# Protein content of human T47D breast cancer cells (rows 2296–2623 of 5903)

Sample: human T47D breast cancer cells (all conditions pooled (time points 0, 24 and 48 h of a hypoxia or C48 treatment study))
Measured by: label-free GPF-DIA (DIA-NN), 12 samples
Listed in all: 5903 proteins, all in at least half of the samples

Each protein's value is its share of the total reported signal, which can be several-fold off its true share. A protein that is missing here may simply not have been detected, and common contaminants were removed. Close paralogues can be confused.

2296. EBP — 57 ppm
2297. H1-3 — 57 ppm
2298. AP3S2 — 57 ppm
2299. LRRC58 — 57 ppm
2300. SRP19 — 57 ppm
2301. GRHL2 — 56 ppm
2302. PALLD — 56 ppm
2303. ACTR1B — 56 ppm
2304. MEA1 — 56 ppm
2305. TMEM38B — 56 ppm
2306. OXA1L — 56 ppm
2307. TDRKH — 56 ppm
2308. CSTB — 56 ppm
2309. SCIN — 56 ppm
2310. KCTD3 — 56 ppm
2311. CTR9 — 56 ppm
2312. CUL2 — 56 ppm
2313. VPS50 — 56 ppm
2314. SDSL — 56 ppm
2315. PIR — 56 ppm
2316. STAM — 56 ppm
2317. MAVS — 56 ppm
2318. MRPL58 — 56 ppm
2319. AAAS — 56 ppm
2320. ARMC1 — 56 ppm
2321. CREB1 — 56 ppm
2322. DRG1 — 56 ppm
2323. CCDC86 — 56 ppm
2324. CDC123 — 56 ppm
2325. SDAD1 — 56 ppm
2326. FBXL18 — 56 ppm
2327. TELO2 — 56 ppm
2328. KLC1 — 56 ppm
2329. C11orf52 — 56 ppm
2330. CNOT3 — 55 ppm
2331. NUP50 — 55 ppm
2332. NDUFB1 — 55 ppm
2333. PATZ1 — 55 ppm
2334. NUDT16 — 55 ppm
2335. CHMP3 — 55 ppm
2336. DDB2 — 55 ppm
2337. ITGB4 — 55 ppm
2338. COA7 — 55 ppm
2339. MRPL2 — 55 ppm
2340. POLR1D — 55 ppm
2341. UTP18 — 55 ppm
2342. POLDIP3 — 55 ppm
2343. NUP35 — 55 ppm
2344. DNAJC19 — 55 ppm
2345. TXLNG — 55 ppm
2346. POFUT1 — 55 ppm
2347. NDUFS4 — 55 ppm
2348. WIPI1 — 55 ppm
2349. TNS3 — 55 ppm
2350. CEBPZ — 55 ppm
2351. SFT2D2 — 55 ppm
2352. THUMPD1 — 55 ppm
2353. USP15 — 55 ppm
2354. B4GALT1 — 55 ppm
2355. EML2 — 55 ppm
2356. UBL3 — 55 ppm
2357. IPO11 — 55 ppm
2358. PTCD3 — 55 ppm
2359. NDUFA6 — 55 ppm
2360. FKBP15 — 55 ppm
2361. PI4K2A — 55 ppm
2362. LRRFIP1 — 55 ppm
2363. EPB41L1 — 55 ppm
2364. CDC42EP4 — 55 ppm
2365. CDC23 — 54 ppm
2366. BIRC6 — 54 ppm
2367. HBS1L — 54 ppm
2368. SMARCE1 — 54 ppm
2369. FIP1L1 — 54 ppm
2370. VIPAS39 — 54 ppm
2371. CCDC43 — 54 ppm
2372. PCCA — 54 ppm
2373. CCNK — 54 ppm
2374. NFIC — 54 ppm
2375. PURA — 54 ppm
2376. FERMT2 — 54 ppm
2377. POGLUT3 — 54 ppm
2378. PFKFB3 — 54 ppm
2379. RUSF1 — 54 ppm
2380. MRPL48 — 54 ppm
2381. AGTRAP — 54 ppm
2382. USE1 — 54 ppm
2383. PDCL3 — 54 ppm
2384. SRRM1 — 54 ppm
2385. UGDH — 54 ppm
2386. LRRC57 — 54 ppm
2387. NOP10 — 54 ppm
2388. ARMC8 — 54 ppm
2389. CAB39 — 54 ppm
2390. TPP2 — 54 ppm
2391. RABGAP1 — 54 ppm
2392. FAM114A2 — 54 ppm
2393. NOL7 — 54 ppm
2394. CASP7 — 54 ppm
2395. ALDH3A2 — 54 ppm
2396. GRIPAP1 — 54 ppm
2397. BCS1L — 54 ppm
2398. TLE3 — 54 ppm
2399. CCNB1 — 54 ppm
2400. SDHC — 53 ppm
2401. GMPPA — 53 ppm
2402. ECSIT — 53 ppm
2403. SAMHD1 — 53 ppm
2404. RAD18 — 53 ppm
2405. GLS — 53 ppm
2406. SPTBN4 — 53 ppm
2407. GTF2F1 — 53 ppm
2408. SF3B5 — 53 ppm
2409. BAG5 — 53 ppm
2410. UBE3A — 53 ppm
2411. FAM91A1 — 53 ppm
2412. FAM136A — 53 ppm
2413. MRPL21 — 53 ppm
2414. TMEM128 — 53 ppm
2415. MPG — 53 ppm
2416. GIGYF2 — 53 ppm
2417. IMP3 — 53 ppm
2418. AACS — 53 ppm
2419. PBXIP1 — 53 ppm
2420. PRUNE1 — 53 ppm
2421. IFT27 — 53 ppm
2422. EXOSC4 — 53 ppm
2423. ANLN — 53 ppm
2424. YME1L1 — 53 ppm
2425. MARCKSL1 — 53 ppm
2426. SNAPIN — 53 ppm
2427. LRSAM1 — 53 ppm
2428. PSEN2 — 53 ppm
2429. BLMH — 53 ppm
2430. PTK7 — 53 ppm
2431. ACO1 — 53 ppm
2432. MIA3 — 53 ppm
2433. ANKRD22 — 52 ppm
2434. TCAF1 — 52 ppm
2435. MTX2 — 52 ppm
2436. CUL4A — 52 ppm
2437. APPL1 — 52 ppm
2438. INTS11 — 52 ppm
2439. TTC9C — 52 ppm
2440. PLCB3 — 52 ppm
2441. HIKESHI — 52 ppm
2442. GTF3C1 — 52 ppm
2443. ERBB2 — 52 ppm
2444. KRR1 — 52 ppm
2445. CCDC12 — 52 ppm
2446. PTPMT1 — 52 ppm
2447. EIF2B3 — 52 ppm
2448. PGP — 52 ppm
2449. RRP9 — 52 ppm
2450. PXMP4 — 52 ppm
2451. PURB — 52 ppm
2452. PTPRF — 52 ppm
2453. PLGRKT — 52 ppm
2454. APOE — 52 ppm
2455. RRP1 — 52 ppm
2456. PPP4R2 — 52 ppm
2457. FAM50A — 52 ppm
2458. VPS33B — 52 ppm
2459. RPL7L1 — 52 ppm
2460. LIG1 — 52 ppm
2461. SRXN1 — 52 ppm
2462. TMX3 — 52 ppm
2463. NCAPD2 — 52 ppm
2464. ATP6AP1 — 52 ppm
2465. PRMT3 — 52 ppm
2466. FOXRED1 — 52 ppm
2467. ISCA2 — 52 ppm
2468. DIS3 — 52 ppm
2469. ANO10 — 52 ppm
2470. UBR4 — 52 ppm
2471. GTF3C4 — 51 ppm
2472. GYS1 — 51 ppm
2473. VTI1B — 51 ppm
2474. CCS — 51 ppm
2475. TMTC3 — 51 ppm
2476. EMC7 — 51 ppm
2477. NOP2 — 51 ppm
2478. AP2A2 — 51 ppm
2479. UQCC2 — 51 ppm
2480. SLC27A4 — 51 ppm
2481. MTMR1 — 51 ppm
2482. NARS2 — 51 ppm
2483. SGPL1 — 51 ppm
2484. MTCH1 — 51 ppm
2485. POP1 — 51 ppm
2486. MOCS2 — 51 ppm
2487. RPF2 — 51 ppm
2488. NOC3L — 51 ppm
2489. UAP1 — 51 ppm
2490. ALDH2 — 51 ppm
2491. RNF214 — 51 ppm
2492. LEMD3 — 51 ppm
2493. SLC39A11 — 51 ppm
2494. EMC4 — 51 ppm
2495. IBA57 — 51 ppm
2496. PIN1 — 51 ppm
2497. EXOSC9 — 51 ppm
2498. CERS6 — 51 ppm
2499. GSPT2 — 51 ppm
2500. TMEM205 — 51 ppm
2501. SFXN3 — 51 ppm
2502. IMPA1 — 51 ppm, seen in 11 of 12
2503. SNTB2 — 51 ppm
2504. LAS1L — 51 ppm
2505. LIMS1 — 51 ppm
2506. RNF40 — 51 ppm
2507. EXOC5 — 51 ppm
2508. STX6 — 51 ppm
2509. FAF1 — 51 ppm
2510. HIF1AN — 51 ppm
2511. GSTZ1 — 51 ppm
2512. PSMD10 — 50 ppm
2513. PLEKHF2 — 50 ppm
2514. MRPL43 — 50 ppm
2515. RUFY1 — 50 ppm
2516. HAX1 — 50 ppm
2517. DFFA — 50 ppm
2518. UBA5 — 50 ppm
2519. PFKFB2 — 50 ppm
2520. NDUFA2 — 50 ppm
2521. RFC1 — 50 ppm
2522. THOP1 — 50 ppm
2523. SNAP23 — 50 ppm
2524. PDS5B — 50 ppm
2525. CSTF2 — 50 ppm
2526. STK26 — 50 ppm
2527. UPF2 — 50 ppm
2528. STRBP — 50 ppm
2529. SHOC2 — 50 ppm
2530. C11orf54 — 50 ppm
2531. FASTKD2 — 50 ppm
2532. EFL1 — 50 ppm
2533. STXBP2 — 50 ppm
2534. PRC1 — 50 ppm
2535. HAGH — 50 ppm
2536. ARFGEF2 — 50 ppm
2537. DERPC — 50 ppm
2538. PWP1 — 50 ppm
2539. ARHGAP35 — 50 ppm
2540. RTF1 — 50 ppm
2541. PTK2 — 50 ppm
2542. DDX20 — 50 ppm
2543. CAPN7 — 50 ppm
2544. EPHX2 — 50 ppm
2545. UBQLN4 — 50 ppm
2546. SSU72 — 50 ppm
2547. DUSP12 — 50 ppm
2548. COX20 — 49 ppm
2549. RAB3GAP2 — 49 ppm
2550. GPHN — 49 ppm
2551. UBE2Q1 — 49 ppm
2552. MRPS35 — 49 ppm
2553. STAP2 — 49 ppm
2554. RCOR1 — 49 ppm
2555. COA6 — 49 ppm
2556. MAIP1 — 49 ppm
2557. AMDHD2 — 49 ppm
2558. ISOC2 — 49 ppm
2559. HTATSF1 — 49 ppm
2560. DHX16 — 49 ppm
2561. WASHC5 — 49 ppm
2562. ARHGEF7 — 49 ppm
2563. PRPF38A — 49 ppm
2564. MTHFS — 49 ppm
2565. UCK2 — 49 ppm
2566. SURF2 — 49 ppm
2567. CLMN — 49 ppm
2568. MRPL27 — 49 ppm
2569. SPR — 49 ppm
2570. COA3 — 49 ppm
2571. TMEM11 — 49 ppm
2572. WDR70 — 49 ppm
2573. ATP13A1 — 49 ppm
2574. BUD23 — 49 ppm
2575. PNPT1 — 49 ppm
2576. ALG1 — 49 ppm
2577. FOXK1 — 49 ppm
2578. GLB1 — 48 ppm
2579. TBL3 — 48 ppm
2580. NBN — 48 ppm
2581. SHC1 — 48 ppm
2582. LSM1 — 48 ppm, seen in 11 of 12
2583. YTHDF2 — 48 ppm
2584. GOLM1 — 48 ppm
2585. WDHD1 — 48 ppm
2586. PSIP1 — 48 ppm
2587. ESYT2 — 48 ppm
2588. RPS6KA1 — 48 ppm
2589. GIT1 — 48 ppm
2590. GSK3B — 48 ppm
2591. NACC1 — 48 ppm
2592. NUMB — 48 ppm
2593. SLC25A22 — 48 ppm
2594. PPP2R5A — 48 ppm
2595. PRRC2A — 48 ppm
2596. SMNDC1 — 48 ppm
2597. LARP7 — 48 ppm
2598. LAMTOR2 — 48 ppm
2599. TMBIM6 — 48 ppm
2600. NOB1 — 48 ppm
2601. POLD2 — 48 ppm
2602. ANXA1 — 48 ppm
2603. TTF2 — 48 ppm
2604. HGH1 — 48 ppm
2605. FLYWCH2 — 48 ppm
2606. NRM — 48 ppm
2607. PIH1D1 — 48 ppm
2608. EXOC7 — 48 ppm
2609. COPS7B — 48 ppm
2610. CYP51A1 — 48 ppm
2611. LSR — 48 ppm
2612. WASH3P/WASH2P — 48 ppm
2613. ZFR — 48 ppm
2614. ROCK1 — 48 ppm
2615. RALGAPB — 48 ppm
2616. CDCP1 — 47 ppm
2617. RAB22A — 47 ppm
2618. SREK1 — 47 ppm
2619. GGA1 — 47 ppm
2620. HERC4 — 47 ppm
2621. AGL — 47 ppm
2622. CNOT10 — 47 ppm
2623. TSEN34 — 47 ppm